== Cbx5 – Cbx5 protein in Rattus norvegicus ==

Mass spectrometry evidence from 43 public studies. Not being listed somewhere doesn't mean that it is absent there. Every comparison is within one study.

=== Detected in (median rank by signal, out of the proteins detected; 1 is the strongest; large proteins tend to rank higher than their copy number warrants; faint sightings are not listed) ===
* INS-1 cells | no. 480 of 5000 (1 study)
* R28 cells | no. 520 of 4200 (1 study)
* heart primordium | no. 1000 of 7200 (1 study)
* thymus | no. 820 of 3800 (1 study)
* cortical neurons | no. 930 of 4700 (1 study)
* primitive heart tube | no. 1200 of 7100 (1 study)
* neurointermediate lobe of pituitary | no. 1300 of 7400 (2 studies, 1000 to 1600)
* testis | no. 1300 of 4400 (2 studies, 970 to 1600)
* medial prefrontal cortex | no. 1500 of 4500 (1 study)
* astrocytes | no. 1300 of 3700 (1 study)
* oligodendrocyte precursor cells | no. 1400 of 3400 (1 study)
* medial amygdala | no. 1700 of 4500 (1 study)
* INS-1E cells | no. 2000 of 6300 (2 studies, 1700 to 2400)
* cardiomyocytes | no. 1800 of 4700 (2 studies, 1200 to 2400)
* bone marrow mesenchymal stromal cells | no. 2200 of 7300 (1 study)
* spermatids | no. 1700 of 4200 (1 study)
* visual cortex | no. 1200 of 1900 (1 study)
* PC12 cells | no. 1800 of 3700 (2 studies, 1300 to 2300)
* atrial cardiomyocytes | no. 2000 of 4400 (1 study)
* spermatocytes | no. 2000 of 4300 (1 study)
* frontal cortex | no. 2500 of 6700 (1 study)
* nucleus accumbens | no. 2400 of 5900 (2 studies, 2200 to 2600)
* hippocampus | no. 2400 of 5600 (5 studies, 2100 to 3500)
* Sertoli cells | no. 2400 of 4400 (1 study)
* cultured neuronal cells | no. 3100 of 6300 (1 study)
* cerebellum molecular layer | no. 3000 of 5100 (1 study)
* heart | no. 3500 of 6400 (3 studies, 2900 to 3700)
* kidney | no. 3900 of 7300 (3 studies, 2500 to 3900)
* lung | no. 4200 of 7600 (2 studies, 2000 to 6400)
* spinal cord | no. 4300 of 7100 (1 study)
* kidney tubules | no. 4000 of 5900 (1 study)
* glomerulus | no. 4200 of 6200 (1 study)

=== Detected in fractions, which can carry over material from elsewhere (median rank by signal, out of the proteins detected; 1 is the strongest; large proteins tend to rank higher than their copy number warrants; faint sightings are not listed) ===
* INS-1E cells, nucleus | no. 420 of 9300 (1 study)
* forebrain, nucleus | no. 140 of 850 (1 study)
* INS-1E cells, membranes | no. 2200 of 9300 (1 study)

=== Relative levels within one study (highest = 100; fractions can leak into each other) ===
* testis 100, lung 36, kidney 27
* fractions of INS-1E cells: nucleus 100, membranes 8, whole 8, cytoplasm 6

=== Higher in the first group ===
* colonic epithelial cells isolated from male Wistar Munich rats | bile acid diet (1% w/w, 10 days) vs control diet | 1.4× (n=5)

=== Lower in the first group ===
* membrane-enriched fraction of rat L6 myoblast cell line differentiated into myotubes | 1 day of differentiation vs undifferentiated myoblasts | 1.3× (n=3)
* membrane-enriched fraction of rat L6 myoblast cell line differentiated into myotubes | 3 days of differentiation vs undifferentiated myoblasts | 1.3× (n=3)
* primary oligodendrocyte precursor cells from neonatal rat cortex, differentiated in culture | 6 days of differentiation vs undifferentiated | 2.4× (n=2)

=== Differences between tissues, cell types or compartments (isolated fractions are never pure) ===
* femoral bone tissue of rats | defect callus with scaffold vs contralateral bone, non-diabetic rats, 21 days | 1.5× lower (n=4)
* Rattus norvegicus INS-1E cells | cytoplasm vs total lysate | 1.9× lower (n=3)
* Rattus norvegicus INS-1E cells | nucleus vs total lysate | 12× higher (n=3)
* Rattus norvegicus | testis vs kidney | 3.7× higher (n=4)

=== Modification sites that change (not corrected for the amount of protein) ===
* S93 phosphorylation (B2RYU7): differentiated rat L6 myotubes | hyperosmotic stress vs untreated | 2.7× higher (n=3)